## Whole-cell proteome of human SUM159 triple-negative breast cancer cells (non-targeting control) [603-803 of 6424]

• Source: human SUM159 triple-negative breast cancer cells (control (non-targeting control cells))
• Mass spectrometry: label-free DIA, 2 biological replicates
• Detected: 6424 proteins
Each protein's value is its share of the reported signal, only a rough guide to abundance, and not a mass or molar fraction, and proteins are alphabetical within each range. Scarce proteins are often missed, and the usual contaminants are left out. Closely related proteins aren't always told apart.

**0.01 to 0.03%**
{"Symbol": "ACACA", "Accession": "Q13085", "Description": "Acetyl-CoA carboxylase 1"}
{"Symbol": "ACIN1", "Accession": "Q9UKV3", "Description": "Apoptotic chromatin condensation inducer in the nucleus"}
{"Symbol": "ACSL4", "Accession": "O60488", "Description": "Long-chain-fatty-acid--CoA ligase 4"}
{"Symbol": "ACTBL2", "Accession": "Q562R1", "Description": "Beta-actin-like protein 2"}
{"Symbol": "ACTL6A", "Accession": "O96019", "Description": "Actin-like protein 6A"}
{"Symbol": "ADSL", "Accession": "P30566", "Description": "Adenylosuccinate lyase"}
{"Symbol": "ADSS2", "Accession": "P30520", "Description": "Adenylosuccinate synthetase isozyme 2"}
{"Symbol": "AIP", "Accession": "O00170", "Description": "AH receptor-interacting protein"}
{"Symbol": "AK1", "Accession": "P00568", "Description": "Adenylate kinase isoenzyme 1"}
{"Symbol": "AKR7A2", "Accession": "O43488", "Description": "Aflatoxin B1 aldehyde reductase member 2"}
{"Symbol": "ANP32B", "Accession": "Q92688", "Description": "Acidic leucine-rich nuclear phosphoprotein 32 family member B"}
{"Symbol": "ANXA8", "Accession": "P13928", "Description": "Annexin A8"}
{"Symbol": "ARHGEF2", "Accession": "Q92974", "Description": "Rho guanine nucleotide exchange factor 2"}
{"Symbol": "ATP6V1A", "Accession": "P38606", "Description": "V-type proton ATPase catalytic subunit A"}
{"Symbol": "ATP6V1B2", "Accession": "P21281", "Description": "V-type proton ATPase subunit B, brain isoform"}
{"Symbol": "BAG2", "Accession": "O95816", "Description": "BAG family molecular chaperone regulator 2"}
{"Symbol": "BLMH", "Accession": "Q13867", "Description": "Bleomycin hydrolase"}
{"Symbol": "BLVRB", "Accession": "P30043", "Description": "Flavin reductase (NADPH)"}
{"Symbol": "BOP1", "Accession": "Q14137", "Description": "Ribosome biogenesis protein BOP1"}
{"Symbol": "BRIX1", "Accession": "Q8TDN6", "Description": "Ribosome biogenesis protein BRX1 homolog"}
{"Symbol": "BUD31", "Accession": "P41223", "Description": "Protein BUD31 homolog"}
{"Symbol": "CAV1", "Accession": "Q03135", "Description": "Caveolin-1"}
{"Symbol": "CD109", "Accession": "Q6YHK3", "Description": "CD109 antigen"}
{"Symbol": "CDK1", "Accession": "P06493", "Description": "Cyclin-dependent kinase 1"}
{"Symbol": "CDK11B", "Accession": "P21127", "Description": "Cyclin-dependent kinase 11B"}
{"Symbol": "CDK2", "Accession": "P24941", "Description": "Cyclin-dependent kinase 2"}
{"Symbol": "CEBPB", "Accession": "P17676", "Description": "CCAAT/enhancer-binding protein beta"}
{"Symbol": "CEBPZ", "Accession": "Q03701", "Description": "CCAAT/enhancer-binding protein zeta"}
{"Symbol": "CELF1", "Accession": "Q92879", "Description": "CUGBP Elav-like family member 1"}
{"Symbol": "CHERP", "Accession": "Q8IWX8", "Description": "Calcium homeostasis endoplasmic reticulum protein"}
{"Symbol": "CIAPIN1", "Accession": "Q6FI81", "Description": "Anamorsin"}
{"Symbol": "CKAP4", "Accession": "Q07065", "Description": "Cytoskeleton-associated protein 4"}
{"Symbol": "CNPY2", "Accession": "Q9Y2B0", "Description": "Protein canopy homolog 2"}
{"Symbol": "COX6B1", "Accession": "P14854", "Description": "Cytochrome c oxidase subunit 6B1"}
{"Symbol": "CPNE3", "Accession": "O75131", "Description": "Copine-3"}
{"Symbol": "CSTF2", "Accession": "P33240", "Description": "Cleavage stimulation factor subunit 2"}
{"Symbol": "CTPS1", "Accession": "P17812", "Description": "CTP synthase 1"}
{"Symbol": "CTSB", "Accession": "P07858", "Description": "Cathepsin B"}
{"Symbol": "DBNL", "Accession": "Q9UJU6", "Description": "Drebrin-like protein"}
{"Symbol": "DDX47", "Accession": "Q9H0S4", "Description": "Probable ATP-dependent RNA helicase DDX47"}
{"Symbol": "DDX56", "Accession": "Q9NY93", "Description": "Probable ATP-dependent RNA helicase DDX56"}
{"Symbol": "DIAPH1", "Accession": "O60610", "Description": "Protein diaphanous homolog 1"}
{"Symbol": "DNAJA1", "Accession": "P31689", "Description": "DnaJ homolog subfamily A member 1"}
{"Symbol": "DNAJC7", "Accession": "Q99615", "Description": "DnaJ homolog subfamily C member 7"}
{"Symbol": "DNMT1", "Accession": "P26358", "Description": "DNA (cytosine-5)-methyltransferase 1"}
{"Symbol": "DNTTIP2", "Accession": "Q5QJE6", "Description": "Deoxynucleotidyltransferase terminal-interacting protein 2"}
{"Symbol": "DTYMK", "Accession": "P23919", "Description": "Thymidylate kinase"}
{"Symbol": "DYNLT1", "Accession": "P63172", "Description": "Dynein light chain Tctex-type 1"}
{"Symbol": "ECHDC1", "Accession": "Q9NTX5", "Description": "Ethylmalonyl-CoA decarboxylase"}
{"Symbol": "ECPAS", "Accession": "Q5VYK3", "Description": "Proteasome adapter and scaffold protein ECM29"}
{"Symbol": "EDF1", "Accession": "O60869", "Description": "Endothelial differentiation-related factor 1"}
{"Symbol": "EIF2A", "Accession": "Q9BY44", "Description": "Eukaryotic translation initiation factor 2A"}
{"Symbol": "EIF3M", "Accession": "Q7L2H7", "Description": "Eukaryotic translation initiation factor 3 subunit M"}
{"Symbol": "EIF4G2", "Accession": "P78344", "Description": "Eukaryotic translation initiation factor 4 gamma 2"}
{"Symbol": "EIF5B", "Accession": "O60841", "Description": "Eukaryotic translation initiation factor 5B"}
{"Symbol": "ERLIN2", "Accession": "O94905", "Description": "Erlin-2"}
{"Symbol": "ERO1A", "Accession": "Q96HE7", "Description": "ERO1-like protein alpha"}
{"Symbol": "FH", "Accession": "P07954", "Description": "Fumarate hydratase, mitochondrial"}
{"Symbol": "FKBP3", "Accession": "Q00688", "Description": "Peptidyl-prolyl cis-trans isomerase FKBP3"}
{"Symbol": "GARS1", "Accession": "P41250", "Description": "Glycine--tRNA ligase"}
{"Symbol": "GCLM", "Accession": "P48507", "Description": "Glutamate--cysteine ligase regulatory subunit"}
{"Symbol": "GDI1", "Accession": "P31150", "Description": "Rab GDP dissociation inhibitor alpha"}
{"Symbol": "GIGYF2", "Accession": "Q6Y7W6", "Description": "GRB10-interacting GYF protein 2"}
{"Symbol": "GLO1", "Accession": "Q04760", "Description": "Lactoylglutathione lyase"}
{"Symbol": "GOT1", "Accession": "P17174", "Description": "Aspartate aminotransferase, cytoplasmic"}
{"Symbol": "GPS1", "Accession": "Q13098", "Description": "COP9 signalosome complex subunit 1"}
{"Symbol": "GSTK1", "Accession": "Q9Y2Q3", "Description": "Glutathione S-transferase kappa 1"}
{"Symbol": "GTPBP4", "Accession": "Q9BZE4", "Description": "GTP-binding protein 4"}
{"Symbol": "HARS1", "Accession": "P12081", "Description": "Histidine--tRNA ligase, cytoplasmic"}
{"Symbol": "HEXB", "Accession": "P07686", "Description": "Beta-hexosaminidase subunit beta"}
{"Symbol": "HINT1", "Accession": "P49773", "Description": "Adenosine 5'-monophosphoramidase HINT1"}
{"Symbol": "HLA-H", "Accession": "P01893", "Description": "Putative HLA class I histocompatibility antigen, alpha chain H"}
{"Symbol": "HMGN5", "Accession": "P82970", "Description": "High mobility group nucleosome-binding domain-containing protein 5"}
{"Symbol": "HNRNPUL2", "Accession": "Q1KMD3", "Description": "Heterogeneous nuclear ribonucleoprotein U-like protein 2"}
{"Symbol": "HSD17B12", "Accession": "Q53GQ0", "Description": "Very-long-chain 3-oxoacyl-CoA reductase"}
{"Symbol": "HSPA4L", "Accession": "O95757", "Description": "Heat shock 70 kDa protein 4L"}
{"Symbol": "HSPBP1", "Accession": "Q9NZL4", "Description": "Hsp70-binding protein 1"}
{"Symbol": "IDH1", "Accession": "O75874", "Description": "Isocitrate dehydrogenase [NADP] cytoplasmic"}
{"Symbol": "KIF5B", "Accession": "P33176", "Description": "Kinesin-1 heavy chain"}
{"Symbol": "KPNA1", "Accession": "P52294", "Description": "Importin subunit alpha-5"}
{"Symbol": "LARP4", "Accession": "Q71RC2", "Description": "La-related protein 4"}
{"Symbol": "LAS1L", "Accession": "Q9Y4W2", "Description": "Ribosomal biogenesis protein LAS1L"}
{"Symbol": "LIMS1", "Accession": "P48059", "Description": "LIM and senescent cell antigen-like-containing domain protein 1"}
{"Symbol": "LMAN2", "Accession": "Q12907", "Description": "Vesicular integral-membrane protein VIP36"}
{"Symbol": "LSM2", "Accession": "Q9Y333", "Description": "U6 snRNA-associated Sm-like protein LSm2"}
{"Symbol": "MACROH2A1", "Accession": "O75367", "Description": "Core histone macro-H2A.1"}
{"Symbol": "MANF", "Accession": "P55145", "Description": "Mesencephalic astrocyte-derived neurotrophic factor"}
{"Symbol": "MAOA", "Accession": "P21397", "Description": "Amine oxidase [flavin-containing] A"}
{"Symbol": "MAP4", "Accession": "P27816", "Description": "Microtubule-associated protein 4"}
{"Symbol": "METAP2", "Accession": "P50579", "Description": "Methionine aminopeptidase 2"}
{"Symbol": "MGST1", "Accession": "P10620", "Description": "Microsomal glutathione S-transferase 1"}
{"Symbol": "MTHFD2", "Accession": "P13995", "Description": "Bifunctional methylenetetrahydrofolate dehydrogenase/cyclohydrolase, mitochondrial"}
{"Symbol": "MYO1B", "Accession": "O43795", "Description": "Unconventional myosin-Ib"}
{"Symbol": "NAE1", "Accession": "Q13564", "Description": "NEDD8-activating enzyme E1 regulatory subunit"}
{"Symbol": "NAMPT", "Accession": "P43490", "Description": "Nicotinamide phosphoribosyltransferase"}
{"Symbol": "NDUFV2", "Accession": "P19404", "Description": "NADH dehydrogenase [ubiquinone] flavoprotein 2, mitochondrial"}
{"Symbol": "NLN", "Accession": "Q9BYT8", "Description": "Neurolysin, mitochondrial"}
{"Symbol": "NNMT", "Accession": "P40261", "Description": "Nicotinamide N-methyltransferase"}
{"Symbol": "NOL6", "Accession": "Q9H6R4", "Description": "Nucleolar protein 6"}
{"Symbol": "NOLC1", "Accession": "Q14978", "Description": "Nucleolar and coiled-body phosphoprotein 1"}
{"Symbol": "NOP2", "Accession": "P46087", "Description": "28S rRNA (cytosine(4447)-C(5))-methyltransferase"}
{"Symbol": "NPLOC4", "Accession": "Q8TAT6", "Description": "Nuclear protein localization protein 4 homolog"}
{"Symbol": "NQO1", "Accession": "P15559", "Description": "NAD(P)H dehydrogenase [quinone] 1"}
{"Symbol": "NUMA1", "Accession": "Q14980", "Description": "Nuclear mitotic apparatus protein 1"}
{"Symbol": "NUP155", "Accession": "O75694", "Description": "Nuclear pore complex protein Nup155"}
{"Symbol": "NUP214", "Accession": "P35658", "Description": "Nuclear pore complex protein Nup214"}
{"Symbol": "NUP50", "Accession": "Q9UKX7", "Description": "Nuclear pore complex protein Nup50"}
{"Symbol": "NXF1", "Accession": "Q9UBU9", "Description": "Nuclear RNA export factor 1"}
{"Symbol": "OXCT1", "Accession": "P55809", "Description": "Succinyl-CoA:3-ketoacid coenzyme A transferase 1, mitochondrial"}
{"Symbol": "PAF1", "Accession": "Q8N7H5", "Description": "RNA polymerase II-associated factor 1 homolog"}
{"Symbol": "PAIP1", "Accession": "Q9H074", "Description": "Polyadenylate-binding protein-interacting protein 1"}
{"Symbol": "PBDC1", "Accession": "Q9BVG4", "Description": "Protein PBDC1"}
{"Symbol": "PBK", "Accession": "Q96KB5", "Description": "Lymphokine-activated killer T-cell-originated protein kinase"}
{"Symbol": "PCYT1A", "Accession": "P49585", "Description": "Choline-phosphate cytidylyltransferase A"}
{"Symbol": "PDCD6IP", "Accession": "Q8WUM4", "Description": "Programmed cell death 6-interacting protein"}
{"Symbol": "PDLIM4", "Accession": "P50479", "Description": "PDZ and LIM domain protein 4"}
{"Symbol": "PDLIM7", "Accession": "Q9NR12", "Description": "PDZ and LIM domain protein 7"}
{"Symbol": "PITPNB", "Accession": "P48739", "Description": "Phosphatidylinositol transfer protein beta isoform"}
{"Symbol": "POLDIP3", "Accession": "Q9BY77", "Description": "Polymerase delta-interacting protein 3"}
{"Symbol": "POLR1C", "Accession": "O15160", "Description": "DNA-directed RNA polymerases I and III subunit RPAC1"}
{"Symbol": "POLR2E", "Accession": "P19388", "Description": "DNA-directed RNA polymerases I, II, and III subunit RPABC1"}
{"Symbol": "PPAT", "Accession": "Q06203", "Description": "Amidophosphoribosyltransferase"}
{"Symbol": "PPIE", "Accession": "Q9UNP9", "Description": "Peptidyl-prolyl cis-trans isomerase E"}
{"Symbol": "PPM1G", "Accession": "O15355", "Description": "Protein phosphatase 1G"}
{"Symbol": "PPP2R2A", "Accession": "P63151", "Description": "Serine/threonine-protein phosphatase 2A 55 kDa regulatory subunit B alpha isoform"}
{"Symbol": "PPP5C", "Accession": "P53041", "Description": "Serine/threonine-protein phosphatase 5"}
{"Symbol": "PRDX4", "Accession": "Q13162", "Description": "Peroxiredoxin-4"}
{"Symbol": "PRDX5", "Accession": "P30044", "Description": "Peroxiredoxin-5, mitochondrial"}
{"Symbol": "PRPF4", "Accession": "O43172", "Description": "U4/U6 small nuclear ribonucleoprotein Prp4"}
{"Symbol": "PRRC2C", "Accession": "Q9Y520", "Description": "Protein PRRC2C"}
{"Symbol": "PSMC1", "Accession": "P62191", "Description": "26S proteasome regulatory subunit 4"}
{"Symbol": "PSMC2", "Accession": "P35998", "Description": "26S proteasome regulatory subunit 7"}
{"Symbol": "PSMC4", "Accession": "P43686", "Description": "26S proteasome regulatory subunit 6B"}
{"Symbol": "PSMD4", "Accession": "P55036", "Description": "26S proteasome non-ATPase regulatory subunit 4"}
{"Symbol": "PSMD6", "Accession": "Q15008", "Description": "26S proteasome non-ATPase regulatory subunit 6"}
{"Symbol": "PSMD9", "Accession": "O00233", "Description": "26S proteasome non-ATPase regulatory subunit 9"}
{"Symbol": "PSMG2", "Accession": "Q969U7", "Description": "Proteasome assembly chaperone 2"}
{"Symbol": "PWP2", "Accession": "Q15269", "Description": "Periodic tryptophan protein 2 homolog"}
{"Symbol": "RAB18", "Accession": "Q9NP72", "Description": "Ras-related protein Rab-18"}
{"Symbol": "RAC1", "Accession": "P63000", "Description": "Ras-related C3 botulinum toxin substrate 1"}
{"Symbol": "RAD21", "Accession": "O60216", "Description": "Double-strand-break repair protein rad21 homolog"}
{"Symbol": "RAD50", "Accession": "Q92878", "Description": "DNA repair protein RAD50"}
{"Symbol": "RANGAP1", "Accession": "P46060", "Description": "Ran GTPase-activating protein 1"}
{"Symbol": "RBM25", "Accession": "P49756", "Description": "RNA-binding protein 25"}
{"Symbol": "REXO2", "Accession": "Q9Y3B8", "Description": "Oligoribonuclease, mitochondrial"}
{"Symbol": "RFC4", "Accession": "P35249", "Description": "Replication factor C subunit 4"}
{"Symbol": "RNPEP", "Accession": "Q9H4A4", "Description": "Aminopeptidase B"}
{"Symbol": "RPA3", "Accession": "P35244", "Description": "Replication protein A 14 kDa subunit"}
{"Symbol": "RPL10A", "Accession": "P62906", "Description": "Large ribosomal subunit protein uL1"}
{"Symbol": "RPN1", "Accession": "P04843", "Description": "Dolichyl-diphosphooligosaccharide--protein glycosyltransferase subunit 1"}
{"Symbol": "RPS21", "Accession": "P63220", "Description": "Small ribosomal subunit protein eS21"}
{"Symbol": "RPS7", "Accession": "P62081", "Description": "Small ribosomal subunit protein eS7"}
{"Symbol": "RRP12", "Accession": "Q5JTH9", "Description": "RRP12-like protein"}
{"Symbol": "RRP1B", "Accession": "Q14684", "Description": "Ribosomal RNA processing protein 1 homolog B"}
{"Symbol": "RSU1", "Accession": "Q15404", "Description": "Ras suppressor protein 1"}
{"Symbol": "SAE1", "Accession": "Q9UBE0", "Description": "SUMO-activating enzyme subunit 1"}
{"Symbol": "SBDS", "Accession": "Q9Y3A5", "Description": "Ribosome maturation protein SBDS"}
{"Symbol": "SEH1L", "Accession": "Q96EE3", "Description": "Nucleoporin SEH1"}
{"Symbol": "SEPHS1", "Accession": "P49903", "Description": "Selenide, water dikinase 1"}
{"Symbol": "SEPTIN7", "Accession": "Q16181", "Description": "Septin-7"}
{"Symbol": "SF3A2", "Accession": "Q15428", "Description": "Splicing factor 3A subunit 2"}
{"Symbol": "SLC25A3", "Accession": "Q00325", "Description": "Solute carrier family 25 member 3"}
{"Symbol": "SLC3A2", "Accession": "P08195", "Description": "Amino acid transporter heavy chain SLC3A2"}
{"Symbol": "SMARCA4", "Accession": "P51532", "Description": "SWI/SNF-related matrix-associated actin-dependent regulator of chromatin subfamily A member 4"}
{"Symbol": "SMC4", "Accession": "Q9NTJ3", "Description": "Structural maintenance of chromosomes protein 4"}
{"Symbol": "SNRNP70", "Accession": "P08621", "Description": "U1 small nuclear ribonucleoprotein 70 kDa"}
{"Symbol": "SNRPD1", "Accession": "P62314", "Description": "Small nuclear ribonucleoprotein Sm D1"}
{"Symbol": "SNRPF", "Accession": "P62306", "Description": "Small nuclear ribonucleoprotein F"}
{"Symbol": "SNRPN", "Accession": "P63162", "Description": "Small nuclear ribonucleoprotein-associated protein N"}
{"Symbol": "SORD", "Accession": "Q00796", "Description": "Sorbitol dehydrogenase"}
{"Symbol": "SRP54", "Accession": "P61011", "Description": "Signal recognition particle subunit SRP54"}
{"Symbol": "SRP72", "Accession": "O76094", "Description": "Signal recognition particle subunit SRP72"}
{"Symbol": "SRSF10", "Accession": "O75494", "Description": "Serine/arginine-rich splicing factor 10"}
{"Symbol": "TBCA", "Accession": "O75347", "Description": "Tubulin-specific chaperone A"}
{"Symbol": "TBCB", "Accession": "Q99426", "Description": "Tubulin-folding cofactor B"}
{"Symbol": "THRAP3", "Accession": "Q9Y2W1", "Description": "Thyroid hormone receptor-associated protein 3"}
{"Symbol": "TIMM13", "Accession": "Q9Y5L4", "Description": "Mitochondrial import inner membrane translocase subunit Tim13"}
{"Symbol": "TNKS1BP1", "Accession": "Q9C0C2", "Description": "182 kDa tankyrase-1-binding protein"}
{"Symbol": "TOP1", "Accession": "P11387", "Description": "DNA topoisomerase 1"}
{"Symbol": "TPM1", "Accession": "P09493", "Description": "Tropomyosin alpha-1 chain"}
{"Symbol": "TPT1", "Accession": "P13693", "Description": "Translationally-controlled tumor protein"}
{"Symbol": "TRA2A", "Accession": "Q13595", "Description": "Transformer-2 protein homolog alpha"}
{"Symbol": "TRIP6", "Accession": "Q15654", "Description": "Thyroid receptor-interacting protein 6"}
{"Symbol": "TRMT1", "Accession": "Q9NXH9", "Description": "tRNA (guanine(26)-N(2))-dimethyltransferase"}
{"Symbol": "TTC1", "Accession": "Q99614", "Description": "Tetratricopeptide repeat protein 1"}
{"Symbol": "TTLL12", "Accession": "Q14166", "Description": "Tubulin--tyrosine ligase-like protein 12"}
{"Symbol": "TUBB6", "Accession": "Q9BUF5", "Description": "Tubulin beta-6 chain"}
{"Symbol": "TUFM", "Accession": "P49411", "Description": "Elongation factor Tu, mitochondrial"}
{"Symbol": "U2SURP", "Accession": "O15042", "Description": "U2 snRNP-associated SURP motif-containing protein"}
{"Symbol": "UFD1", "Accession": "Q92890", "Description": "Ubiquitin recognition factor in ER-associated degradation protein 1"}
{"Symbol": "UFL1", "Accession": "O94874", "Description": "E3 UFM1-protein ligase 1"}
{"Symbol": "USP14", "Accession": "P54578", "Description": "Ubiquitin carboxyl-terminal hydrolase 14"}
{"Symbol": "VARS1", "Accession": "P26640", "Description": "Valine--tRNA ligase"}
{"Symbol": "VTA1", "Accession": "Q9NP79", "Description": "Vacuolar protein sorting-associated protein VTA1 homolog"}
{"Symbol": "WDR12", "Accession": "Q9GZL7", "Description": "Ribosome biogenesis protein WDR12"}
{"Symbol": "WDR18", "Accession": "Q9BV38", "Description": "WD repeat-containing protein 18"}
{"Symbol": "WDR36", "Accession": "Q8NI36", "Description": "WD repeat-containing protein 36"}
{"Symbol": "WDR5", "Accession": "P61964", "Description": "WD repeat-containing protein 5"}
{"Symbol": "YWHAB", "Accession": "P31946", "Description": "14-3-3 protein beta/alpha"}
{"Symbol": "YWHAG", "Accession": "P61981", "Description": "14-3-3 protein gamma"}
{"Symbol": "ZNF326", "Accession": "Q5BKZ1", "Description": "DBIRD complex subunit ZNF326"}